## Vitis vinifera allene-oxide cyclase (VIT_14s0083g00110)

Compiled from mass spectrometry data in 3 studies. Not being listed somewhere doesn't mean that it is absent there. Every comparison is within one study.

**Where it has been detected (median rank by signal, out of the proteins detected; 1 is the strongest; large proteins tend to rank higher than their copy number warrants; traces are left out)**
leaf petiole (Vitis vinifera with Grapevine red blotch virus): #600 of 4000 (1 study)
leaf petiole: #610 of 3900 (1 study)
berry skin (Vitis vinifera with Vitis labrusca): #400 of 820 (1 study)
berry skin (Vitis vinifera with Vitis berlandieri with Vitis riparia): #530 of 1000 (1 study)
berry skin: #530 of 1000 (1 study)
young leaf: #980 of 2400 (1 study)
young leaf (Vitis vinifera with Grapevine red blotch virus): #1200 of 2400 (1 study)
leaf (Vitis vinifera with Grapevine red blotch virus): #1500 of 3000 (1 study)
leaf: #1600 of 2900 (1 study)

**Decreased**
berry mesocarp of Niagara Rosada grapevine | veraison vs pre-veraison | 2.7× (n=3)
berry mesocarp of Niagara Rosada grapevine | post-veraison vs pre-veraison | 7.3× (n=3)
berry mesocarp of Niagara Rosada grapevine | post-veraison vs veraison | 2.5× (n=3)